Title: Ankyrin repeat domain-containing protein 65 (ANKRD65), Homo sapiens

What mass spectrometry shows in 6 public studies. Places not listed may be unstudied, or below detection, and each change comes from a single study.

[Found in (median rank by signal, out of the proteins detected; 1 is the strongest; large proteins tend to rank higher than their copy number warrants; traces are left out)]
- nasal epithelium ALI culture (Homo sapiens with Severe acute respiratory syndrome coronavirus 2)  no. 2600 of 4300 (1 study)
- nasal epithelium ALI culture  no. 2700 of 4300 (1 study)
- bronchoalveolar lavage fluid  no. 3100 of 4600 (1 study)

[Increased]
- 7 days after wounding vs 1 day after wounding [full-thickness skin biopsies from leg wounds of healthy older adults]: 1.8-fold (n=14)

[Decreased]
- STIL vs FOXJ1-negative epithelium [laser-microdissected epithelial cells from human fallopian tube lesions and high-grade serous carcinoma]: 3.1-fold (n=8)
- p53 signature vs FOXJ1-negative epithelium [laser-microdissected epithelial cells from human fallopian tube lesions and high-grade serous carcinoma]: 3.2-fold (n=5)
- invasive carcinoma vs FOXJ1-negative epithelium [laser-microdissected epithelial cells from human fallopian tube lesions and high-grade serous carcinoma]: 2.7-fold (n=6)
- large cell carcinoma vs adenocarcinoma [early-stage non-small cell lung cancer tumours]: 1.6-fold (n=22)
- compound T (48 h) vs DMSO [human NCI-H660 cells]: 1.9-fold (n=3)

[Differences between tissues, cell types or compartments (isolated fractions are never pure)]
- FOXJ1-positive vs FOXJ1-negative epithelium [laser-microdissected epithelial cells from human fallopian tube lesions and high-grade serous carcinoma]: 2.9-fold higher (n=25)